**APTX (Aprataxin) in Homo sapiens [Q7Z2E3]**

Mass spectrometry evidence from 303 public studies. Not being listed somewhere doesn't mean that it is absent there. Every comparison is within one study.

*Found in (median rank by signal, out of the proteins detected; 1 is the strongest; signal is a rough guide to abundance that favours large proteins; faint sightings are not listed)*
• K029A cells [#660 of 6600 (1 study)]
• trophectoderm-like cells [#950 of 8600 (1 study)]
• MFM223 and MDA-MB-231 cells [#1200 of 6900 (1 study)]
• MCF7 and T47D cells [#1800 of 7400 (1 study)]
• cultured breast cell line [#2000 of 6900 (1 study)]
• fibroblasts (Homo sapiens with Human betaherpesvirus 5) [#2300 of 6900 (1 study)]
• mammary xenograft tumor (Homo sapiens with Mus musculus) [#2500 of 8100 (1 study)]
• mesangial cells [#2300 of 6800 (1 study)]
• skin [#2100 of 5200 (1 study)]
• Calu-3 cells (Homo sapiens with Severe acute respiratory syndrome coronavirus 2) [#2500 of 7400 (1 study)]
• vertebra bone marrow [#2200 of 5400 (1 study)]
• BT-474 cells [#2700 of 8000 (2 studies, 720 to 4700)]
• TIG-3 cells [#2500 of 6700 (1 study)]
• MOLM-13 cells [#2600 of 6600 (2 studies, 1200 to 3900)]
• foreskin fibroblasts [#3000 of 9000 (1 study)]
• T2 cells [#2200 of 4700 (1 study)]
• iPSC-derived midbrain progenitor cells [#2600 of 6700 (1 study)]
• colorectal cancer organoids [#2600 of 6200 (1 study)]
• A549-hACE2 cells [#2800 of 6700 (1 study)]
• A549-hACE2 cells (Homo sapiens with Severe acute respiratory syndrome coronavirus 2) [#2800 of 6700 (1 study)]
• HaCaT cells (Homo sapiens with Human alphaherpesvirus 1) [#2600 of 5800 (1 study)]
• HL-60 cells [#2400 of 4800 (2 studies, 1000 to 3900)]
• NCI-H1568 cells [#3000 of 7200 (1 study)]
• SUM159PT cells [#3100 of 7200 (1 study)]
• A549-ACE2 cells (Homo sapiens with Severe acute respiratory syndrome coronavirus 2) [#2900 of 6300 (1 study)]
• SNU-C5 cells (Homo sapiens with Escherichia coli) [#3500 of 9100 (1 study)]
• hESC-derived organoids [#3100 of 7200 (1 study)]
• iPSC-derived neuronal cells [#3200 of 7600 (1 study)]
• KM12 cells [#2400 of 4300 (1 study)]
• MEL202 R625G-DEG cells [#3300 of 7900 (1 study)]
• Huh7 cells (Homo sapiens with MERS coronavirus) [#3100 of 6900 (1 study)]
• Mast97 cells [#3500 of 8700 (1 study)]
• SK-N-BE(2) cells [#3300 of 7600 (1 study)]
• cancer cell lines [#3100 of 6900 (2 studies, 3100 to 3200)]
• SNU-C5 cells [#3400 of 8000 (1 study)]
• A549 cells (Homo sapiens with Human adenovirus C serotype 5) [#2800 of 5600 (1 study)]
• pelvis bone marrow [#2800 of 5500 (1 study)]
• skin tumor [#3100 of 6500 (1 study)]
• OECM-1 cells [#3100 of 6700 (1 study)]
• A549-ACE2 cells [#3000 of 6300 (1 study)]
• LM2 cells [#3400 of 7400 (1 study)]
• MAST109 cells [#3700 of 8700 (1 study)]
• A549 cells (Homo sapiens with Simian adenovirus Y25 with Severe acute respiratory syndrome coronavirus 2) [#3200 of 6400 (1 study)]
• OVCAR-8 cells [#3200 of 6600 (1 study)]
• Merkel cell carcinoma xenograft tumor (Homo sapiens with Mus musculus) [#4100 of 11000 (1 study)]
• OV231 cells [#3400 of 7200 (1 study)]
• OPM-2 cells [#3600 of 8100 (1 study)]
• osteosarcoma cells [#3400 of 7100 (1 study)]
• SD-1 cells [#3100 of 5700 (1 study)]
• MDA-MB-468 cells [#4300 of 11000 (1 study)]
• PANC-1 cells [#3600 of 7800 (3 studies, 3600 to 3800)]
• OCI-Ly1 cells [#3700 of 7900 (1 study)]
• A549 cells (Homo sapiens with Influenza A virus) [#3800 of 8600 (3 studies, 1700 to 4100)]
• melanoma cells [#3600 of 7400 (1 study)]
• NB4 cells [#3200 of 6000 (1 study)]
• iPSC-derived cardiac cells [#3500 of 6800 (1 study)]
• KM12L4a cells [#3100 of 5600 (1 study)]
• trophoblast stem cells [#2800 of 4400 (1 study)]
• LS180 cells [#4400 of 11000 (1 study)]
• lymphoma cell lines [#4000 of 9100 (1 study)]
• T-ALL cells [#3700 of 7500 (1 study)]
• A549 cells [#3700 of 7400 (14 studies, middle half 3200 to 4000)]
• TEX cells [#3500 of 6800 (1 study)]
• HepG2 cells [#3900 of 8200 (9 studies, middle half 3700 to 4400)]
• SH-SY5Y cells [#4100 of 9000 (6 studies, 3600 to 5200)]
• A375 cells [#3900 of 8000 (5 studies, 3800 to 5200)]
• liver [#3400 of 6100 (2 studies, 2800 to 4000)]
• U2OS cells [#3800 of 7400 (7 studies, 2100 to 5000)]
• KCNR cells [#4100 of 8700 (1 study)]
• OVCAR-3 cells [#4100 of 8700 (2 studies, 3600 to 4600)]
• kidney tubulointerstitium [#3700 of 6800 (1 study)]
• stem cell-derived cerebral organoids [#3300 of 5600 (1 study)]
• MV4-11 cells [#4100 of 8400 (2 studies, 3500 to 4800)]
• cerebral organoids [#4000 of 7800 (1 study)]
• cultured adipocytes [#3500 of 6000 (1 study)]
• peripheral blood mononuclear cells [#3400 of 5700 (2 studies, 2500 to 4300)]
• 143B cells [#3000 of 4500 (1 study)]
• T24 cells [#4000 of 7700 (2 studies, 2700 to 5200)]
• prostate cancer cells [#4400 of 9600 (1 study)]
• dermal microvascular endothelial cells [#3600 of 6500 (1 study)]
• MOLT-4 cells [#3500 of 6100 (1 study)]
• KM12C cells [#3700 of 6800 (1 study)]
• DLD-1 cells [#4300 of 8900 (3 studies, 1400 to 5100)]
• OV81.2 cells [#3900 of 7200 (1 study)]
• fibroblasts [#3900 of 7200 (2 studies, 3000 to 4800)]
• breast [#3600 of 5900 (1 study)]
• N/TERT-1 keratinocytes [#3900 of 6900 (1 study)]
• choroid plexus organoids [#3700 of 6300 (1 study)]
• LS1034 cells [#4100 of 7900 (1 study)]
• JeKo-1 cells [#3500 of 5500 (1 study)]
• bone marrow plasma cells [#3600 of 5900 (1 study)]
• D283 Med cells [#4600 of 9600 (1 study)]
• MM.1S cells [#3900 of 6900 (4 studies, 3100 to 4600)]
• NCI-H929 cells [#4300 of 8500 (1 study)]
• AML cells [#3600 of 5800 (2 studies, 3000 to 4200)]
• K562 cells [#4000 of 7300 (9 studies, middle half 3600 to 4800)]
• HPAC cells [#3700 of 6100 (1 study)]
• CD4+ T cells [#4200 of 7700 (2 studies, 3400 to 5000)]
• Panc 10.05 cells [#3500 of 5500 (1 study)]
• RC-K8 cells [#4200 of 7800 (1 study)]
• SKM-1 cells [#3700 of 6000 (1 study)]
• pancreatic cancer cells [#3800 of 6300 (1 study)]
• giant cell tumor of bone cells [#4000 of 7000 (1 study)]
• 1BR3-hTERT cells [#4100 of 7400 (1 study)]
• KYSE-270 cells [#4300 of 8300 (1 study)]
• SCaBER cells [#3500 of 5400 (1 study)]
• HCT116 cells [#3900 of 6700 (11 studies, middle half 3400 to 4000)]
• AsPC-1 cells [#3900 of 6700 (1 study)]
• KG-1 cells [#3700 of 6000 (1 study)]
• cancer-associated fibroblasts [#3800 of 6400 (1 study)]
• UM-UC-3 cells [#3400 of 5200 (1 study)]
• cultured cancer cells [#4400 of 8300 (1 study)]
• 1321N1 cells [#5000 of 11000 (1 study)]
• SK-MEL-28 cells [#5000 of 11000 (1 study)]
• NB1 cells [#4400 of 8300 (2 studies, 3500 to 5300)]
• LNCaP cells [#3900 of 6400 (4 studies, 2400 to 5300)]
• KM12SM cells [#4000 of 6700 (1 study)]
• CD34+ hematopoietic stem/progenitor cells [#4000 of 7000 (1 study)]
• neural progenitor cells [#4200 of 7500 (2 studies, 4000 to 4400)]
• PLB-985 cells [#3800 of 5900 (1 study)]
• SK-MEL-2 cells [#4000 of 6600 (1 study)]
• bone marrow mesenchymal stem cells [#4100 of 7100 (1 study)]
• cardiac organoids [#4000 of 6600 (1 study)]
• HT-29 cells [#4700 of 9100 (3 studies, 4100 to 5700)]
• ARPE-19 cells [#4500 of 8300 (1 study)]
• embryonic stem cells [#4400 of 8100 (4 studies, 3800 to 5400)]
• HEK293T cells [#4000 of 6400 (11 studies, middle half 3700 to 4300)]
• HT-1080 cells [#4500 of 8200 (1 study)]
• Ramos cells [#4100 of 6700 (2 studies, 3900 to 4200)]
• ovarian clear cell carcinoma cells [#3900 of 6100 (1 study)]
• metastatic pancreatic ductal adenocarcinoma tumor [#4100 of 7000 (1 study)]
• Kasumi-1 cells [#3800 of 5900 (1 study)]
• HFFF2 cells [#4100 of 6700 (1 study)]
• AMO-1 cells [#3600 of 5300 (1 study)]
• tumor pericytes [#3800 of 5600 (1 study)]
• RKO cells [#4300 of 7300 (3 studies, 3400 to 4400)]
• Ishikawa cells [#4200 of 6800 (1 study)]
• MDA-MB-231 cells [#4900 of 9300 (5 studies, 2600 to 6400)]
• iPSC-derived cardiomyocytes [#4000 of 6200 (3 studies, 3600 to 5700)]
• Hs 578T cells [#3800 of 5500 (1 study)]
• MCF-7 cells [#4400 of 7400 (10 studies, middle half 4000 to 4400)]
• embryoid bodies [#4900 of 9500 (1 study)]
• SW1990 cells [#4300 of 7000 (1 study)]
• 22Rv1 cells [#4300 of 7000 (2 studies, 3500 to 5100)]
• SW1463 cells [#4800 of 8600 (1 study)]
• neurons [#3900 of 5800 (1 study)]
• memory T cells [#3800 of 5500 (1 study)]
• DAOY cells [#4300 of 7000 (1 study)]
• T47D cells [#4300 of 6900 (1 study)]
• liver spheroids [#4000 of 5900 (1 study)]
• Huh7 cells [#4600 of 7700 (6 studies, 2900 to 5600)]
• HFFF-TERT fibroblasts (Homo sapiens with human cytomegalovirus) [#4500 of 7300 (1 study)]
• KBM-7 cells [#4500 of 7500 (1 study)]
• synovial membrane [#4400 of 7000 (1 study)]
• HEK293 cells [#4600 of 7700 (15 studies, middle half 4100 to 5200)]
• HUVEC [#4800 of 8500 (3 studies, 3900 to 6400)]
• HaCaT cells [#4800 of 8400 (3 studies, 2600 to 5600)]
• NALM-6 cells [#4700 of 8100 (1 study)]
• MelJuSo cells [#4300 of 6700 (1 study)]
• HFFF-TERT fibroblasts (Homo sapiens with Human betaherpesvirus 5) [#4400 of 7000 (2 studies, 3700 to 5100)]
• LNCaP AI cells [#4300 of 6700 (1 study)]
• BT-20 cells [#4800 of 8100 (1 study)]
• HAP1 cells [#4500 of 7200 (5 studies, 2600 to 5200)]
• iPSC-derived astrocytes (Homo sapiens with JC polyomavirus) [#4600 of 7600 (1 study)]
• CD8+ CAR-T cells [#4200 of 6400 (1 study)]
• induced neurons [#4600 of 7600 (3 studies, 3600 to 5400)]
• HMC3 cells [#4800 of 8200 (1 study)]
• A431 cells [#4800 of 8000 (2 studies, 4100 to 5500)]
• SW620 cells [#4600 of 7300 (2 studies, 4000 to 5100)]
• U-87 MG cells [#4600 of 7400 (1 study)]
• gastric cancer cell lines [#4600 of 7500 (1 study)]
• BT-549 cells [#4600 of 7200 (2 studies, 4100 to 5100)]
• BLM cells [#4700 of 7700 (1 study)]
• A2780 cells [#4600 of 7300 (1 study)]
• H441 cells [#4700 of 7700 (2 studies, 4300 to 5100)]
• colon cancer cells [#4200 of 6100 (1 study)]
• EBC-1 cells [#4600 of 7100 (1 study)]
• kidney endothelial cells [#5000 of 8500 (1 study)]
• Jurkat cells [#4800 of 7600 (6 studies, 3200 to 5300)]
• urothelial cells (Homo sapiens with BK polyomavirus) [#4700 of 7500 (1 study)]
• H460 cells [#4400 of 6500 (1 study)]
• mesenchymal stem cells [#4300 of 6300 (1 study)]
• lung endothelial cells [#5100 of 8500 (1 study)]
• urothelial cells [#4800 of 7500 (1 study)]
• liver sinusoidal endothelial cells [#4600 of 6800 (1 study)]
• LP-1 cells [#5000 of 8100 (1 study)]
• MIA PaCa-2 cells [#4500 of 6500 (4 studies, 4000 to 5600)]
• aortic endothelial cells [#5100 of 8600 (1 study)]
• brain endothelial cells [#5100 of 8500 (1 study)]
• U937 cells [#4800 of 7300 (1 study)]
• QBI-293 cells [#4700 of 7000 (1 study)]
• mobilized peripheral blood CD34+ cells [#5100 of 8300 (1 study)]
• prostate cancer organoids [#4700 of 7100 (1 study)]
• osteoblasts [#4700 of 7100 (1 study)]
• leukemic stem/progenitor cells [#5000 of 7800 (1 study)]
• HFFF2 cells (Homo sapiens with Human betaherpesvirus 5) [#4700 of 6800 (1 study)]
• iPSC-derived neurons [#4900 of 7400 (2 studies, 4400 to 5300)]
• SU.86.86 cells [#5100 of 7900 (1 study)]
• iPSC-derived neural cells [#5200 of 8300 (1 study)]
• SW480 cells [#5100 of 7900 (5 studies, 4000 to 5400)]
• GAMG cells [#4900 of 7400 (1 study)]
• SEM cells [#5200 of 8100 (1 study)]
• colorectal tumor [#5800 of 10000 (1 study)]
• induced pluripotent stem cells [#5200 of 8000 (6 studies, 3600 to 6600)]
• Ewing sarcoma cells [#5000 of 7300 (1 study)]
• kidney tubular epithelial cells [#5600 of 9200 (1 study)]
• cardiac endothelial cells [#5400 of 8400 (1 study)]
• LPS141 cells [#5300 of 8200 (1 study)]
• NCI-H1975 cells [#5300 of 7900 (1 study)]
• COR-L24 cells [#5500 of 8500 (1 study)]
• valve interstitial cells [#5200 of 7600 (1 study)]
• T-REx-293 cells [#5700 of 8900 (1 study)]
• blood outgrowth endothelial cells [#5500 of 8300 (1 study)]
• Flp-In 293 cells [#5300 of 7700 (1 study)]
• HMy2.C1R cells [#5300 of 7700 (1 study)]
• medulloblastoma [#5500 of 8200 (1 study)]
• renal proximal tubular epithelial cells (Homo sapiens with BK polyomavirus) [#5200 of 7500 (1 study)]
• renal proximal tubular epithelial cells [#5300 of 7500 (1 study)]
• JJN-3 cells [#5600 of 8400 (1 study)]
• medulloblastoma tumor [#5500 of 8300 (1 study)]
• lung [#6000 of 9800 (2 studies, 5300 to 6700)]
• iPSC-derived macrophages [#5900 of 9100 (1 study)]
• ovarian tumor [#5900 of 8900 (1 study)]
• iPSC-derived dopaminergic neurons [#6000 of 8800 (1 study)]
• NCI-H660 cells [#6300 of 9500 (1 study)]

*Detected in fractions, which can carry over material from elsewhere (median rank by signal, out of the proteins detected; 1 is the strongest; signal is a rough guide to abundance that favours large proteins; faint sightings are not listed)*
• RPE1 cells, chromatin [#1200 of 4600 (1 study)]

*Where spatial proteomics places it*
• nucleus [NCI-H1568 cells, NCI-H2009 cells, NCI-H727 cells, Flp-In 293 cells, HEK293 cells, SGBS preadipocytes, CFBE41o- cells]

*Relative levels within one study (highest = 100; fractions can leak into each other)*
• HCC2157 cells 100, MDA-MB-453 cells 91, HCC1599 cells 69, BT-549 cells 58, down to MDA-MB-231 cells 41
• HepG2 cells 100, HuH-6 cells 93, PLC/PRF/5 cells 70, SNU-387 cells 64, down to HLE cells 30
• HepG2 cells 100, Huh-6 cells 94, PLC/PRF/5 cells 70, SNU-387 cells 63, down to PH5CM-LTb1 cells 13
• fractions of neural stem cells: nucleus 100, whole 24, cytosol 20

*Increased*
• ITM2B knockdown vs control [migrasomes purified from human 786-O renal carcinoma cells]: 1.8× (n=3)
• CR-1-31-B (10 nM, 36 h) vs DMSO [human A375 melanoma cells]: 1.5× (n=4)
• heat shock vs control [crude chromatin fraction of human HEK293 cells]: 3.1× (n=3)
• heat shock followed by recovery vs control [crude chromatin fraction of human HEK293 cells]: 2.5× (n=3)
• hypoxia (1% O2, 1 week) vs normoxia (21% O2) [human HEK293 wild-type cells]: 1.6× (n=3)
• replicative senescent vs proliferative, both ATP-supplemented [NP-40-soluble fraction of human IMR90 lung fibroblasts]: 1.6× (n=4)
• day 12 vs day 0 of neuronal differentiation [H9 human embryonic stem cells differentiating into induced neurons by NGN2 induction]: 1.3× (n=2)
• iPSC 201B7 vs parental dermal fibroblasts [human induced pluripotent stem cells 201B7 vs human dermal fibroblasts HDF1388 in culture]: 3.2× (n=3)
• day 4 of differentiation vs day 0 iPSCs [human Ff-I01 iPSCs differentiated into hepatocyte-like cells in 2D culture]: 1.5× (n=2)
• day 7 of differentiation vs day 0 iPSCs [human Ff-I01 iPSCs differentiated into hepatocyte-like cells in 2D culture]: 1.5× (n=3)
• day 9 of differentiation vs day 0 iPSCs [human Ff-I01 iPSCs differentiated into hepatocyte-like cells in 2D culture]: 1.4× (n=3)
• activation for 6 h vs unstimulated [human Jurkat T cells]: 1.5× (n=3)
• STARD7 shRNA knockdown vs control shRNA [human MCF7 breast cancer cells]: 1.6× (n=3)
• 5 uM brequinar (7 days) vs DMSO [human PaTu-8902 pancreatic cancer cells]: 1.6× (n=3)
• temozolomide for 6 days vs untreated [human U251 glioblastoma cells under continuous temozolomide treatment]: 1.8× (n=5)

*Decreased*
• 22Rv1 prostate cancer cells vs benign RWPE-1 cells, both in MEM [human 22Rv1 prostate cancer cells vs human RWPE-1 benign prostate epithelial cells]: 1.5× (n=3)
• 3D culture vs 2D culture [human C3A hepatocellular carcinoma cells]: 1.7× (n=3)
• cortical organoids (IDMA medium) vs undifferentiated iPSCs [10-week cortical organoids differentiated from human induced pluripotent stem cells vs human induced pluripotent stem cells (UCLiOO017-A-1 line)]: 1.8× (n=3)
• embryoid bodies vs iPSCs [embryoid bodies differentiated from human hi12 iPSCs vs human hi12 induced pluripotent stem cells]: 1.4× (n=3)
• day 60 vs day 5 of maturation, cTnC D65A mutant [human iPSC-derived cardiomyocytes]: 3.4× (n=3)
• day 3 vs day 0 of doxycycline-induced NGN3 differentiation [human NGN3-inducible iPSC-derived neurons (NGN3m line) differentiated in culture]: quantified only in Day 0 (n=3)
• day 5 vs day 0 of doxycycline-induced NGN3 differentiation [human NGN3-inducible iPSC-derived neurons (NGN3m line) differentiated in culture]: quantified only in Day 0 (n=3)
• chronic BRAF-inhibitor resistant vs parental, both DMSO-treated [human K029A melanoma cells]: 1.7× (n=3)
• heat shock (0 h recovery) vs mock shock [NP-40-soluble proteins of human K562 cells]: 1.4× (n=3)
• heat shock (1 h recovery) vs mock shock [NP-40-soluble proteins of human K562 cells]: 1.5× (n=3)
• heat shock (2 h recovery) vs mock shock [NP-40-soluble proteins of human K562 cells]: 1.4× (n=3)
• co-culture with neural progenitor cells vs spheroids alone [human MCF-7 breast cancer cells FACS-sorted from 3D spheroids]: 1.3× (n=4)
• PC3 prostate cancer cells vs benign RWPE-1 cells, both in MEM [human PC3 prostate cancer cells vs human RWPE-1 benign prostate epithelial cells]: 2.7× (n=3)
• day 8 vs day 0 of neuronal induction, 2D culture [human ReNcell neural stem cells differentiated into neurons]: 1.9× (n=2)
• day 18 vs day 0 of neuronal induction, 2D culture [human ReNcell neural stem cells differentiated into neurons]: 1.8× (n=2)
• day 8 vs day 0 of neuronal induction, 3D culture [human ReNcell neural stem cells differentiated into neurons]: 1.4× (n=2)

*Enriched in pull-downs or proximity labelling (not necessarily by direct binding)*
• RAB5C-SAMM50 split-TurboID vs SAMM50 C-terminal half alone, steady state [streptavidin pull-downs of biotinylated proteins from human HEK293 cells expressing split-TurboID constructs]: quantified only in RAB5C-SAMM50 split (n=3)
• AMP-Rlig1 pull-down vs bead control, unstressed cells [pull-downs with recombinant AMP-Rlig1 from lysates of human HEK293 Rlig1-knockout cells vs pull-downs with beads alone from lysates of human HEK293 Rlig1-knockout cells]: quantified only in AMP-Rlig1 (n=3)
• K57A-Rlig1 pull-down vs bead control, unstressed cells [pull-downs with recombinant K57A-Rlig1 from lysates of human HEK293 Rlig1-knockout cells vs pull-downs with beads alone from lysates of human HEK293 Rlig1-knockout cells]: quantified only in K57A-Rlig1 (n=3)
• double-stranded DNA oligomer 033 pull-down vs beads only [lysates of interferon-treated, differentiated HBV-replicating HepG2H1.3 cells, pulled down with streptavidin beads]: quantified only in dsDNA 033 (n=4)
• TurboID-TRIM52 pull-down vs TurboID-EGFP pull-down, both with epoxomicin [streptavidin pull-downs of biotinylated proteins from human RKO cells expressing TurboID-TRIM52 vs streptavidin pull-downs of biotinylated proteins from human RKO cells expressing TurboID-EGFP]: quantified only in TRIM52 epoxomicin (n=3)
• double-stranded ISD vs single-stranded ISD DNA [nucleic acid affinity pull-downs from lysates of human THP-1 cells]: 8× (n=3)
• RNA:ISD hybrid vs single-stranded ISD DNA [nucleic acid affinity pull-downs from lysates of human THP-1 cells]: 650× (n=3)
• PARP1-GFP pull-down vs GFP alone, unirradiated [anti-GFP pull-downs from human U2OS (FRT) cells expressing GFP-tagged proteins]: 1100× (n=4)
• PARP1-GFP pull-down vs GFP alone, both UV-C irradiated [anti-GFP pull-downs from human U2OS (FRT) cells expressing GFP-tagged proteins]: 450× (n=4)
• GFP-PARP2 pull-down vs GFP alone, both UV-C irradiated [anti-GFP pull-downs from human U2OS (FRT) cells expressing GFP-tagged proteins]: 15× (n=4)

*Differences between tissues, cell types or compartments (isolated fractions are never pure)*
• nucleus vs cytosol, resting cells [Homo sapiens CD4+ T cells]: 2.9× higher (n=3)
• foreskin fibroblasts vs H9 embryonic stem cells [Homo sapiens]: 1.5× higher (n=3)
• HepG2 cells vs PH5CH hepatocytes [Homo sapiens]: 2.7× higher (n=3)
• nucleus vs whole cell input [human neural stem cells]: 4.1× higher (n=4)
• nucleus vs cytosol [human neural stem cells]: 4.9× higher (n=4)

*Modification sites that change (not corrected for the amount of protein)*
• S132 phosphorylation (Q7Z2E3): CT45 siRNA vs control siRNA, carboplatin [human 59M ovarian cancer cells]: 4.9× higher (n=4)
• S132 phosphorylation (Q7Z2E3): cisplatin for 24 h vs untreated, V5 control cells [human OVCAR5 ovarian cancer cells]: 1.9× higher (n=4)
• S132 phosphorylation (Q7Z2E3): cisplatin for 24 h vs untreated, V5-CT45 cells [human OVCAR5 ovarian cancer cells]: 2.2× higher (n=4)
• S132 phosphorylation (Q7Z2E3): okadaic acid vs untreated [human retinal pigment epithelial cells]: 1.4× lower (n=3)
• S132 phosphorylation (Q7Z2E3): 4 days vs 0 min of differentiation [human pluripotent stem cells differentiating into cerebral organoids]: 1.3× lower (n=4)
• S135 phosphorylation (Q7Z2E3): HBSS starvation (1 h) vs fed DMEM [human A549 cells]: 1.9× lower (n=6)
• S135 phosphorylation (Q7Z2E3): copanlisib (24 h) vs vehicle control (24 h) [human pancreatic ductal adenocarcinoma cells]: 3.1× lower (n=3)
• S135 phosphorylation (Q7Z2E3): copanlisib plus subasumstat (24 h) vs vehicle control (24 h) [human pancreatic ductal adenocarcinoma cells]: 2.8× lower (n=3)
• S135 phosphorylation (Q7Z2E3): 8 days vs 0 min of differentiation [human pluripotent stem cells differentiating into cerebral organoids]: 1.5× higher (n=4)
• S137 phosphorylation (Q7Z2E3): vvDD-IL2 vaccinia virus infection vs mock [human PANC-1 pancreatic carcinoma cells]: 1.5× higher (n=4)
• S158 phosphorylation (Q7Z2E3): vvDD-IL2 vaccinia virus infection vs mock [human PANC-1 pancreatic carcinoma cells]: 1.8× higher (n=4)
• S182 phosphorylation (Q7Z2E3): vvDD-IL2 vaccinia virus infection vs mock [human PANC-1 pancreatic carcinoma cells]: 2.7× higher (n=4)
• S255 phosphorylation (Q7Z2E3): vvDD-IL2 vaccinia virus infection vs mock [human PANC-1 pancreatic carcinoma cells]: 3.6× higher (n=4)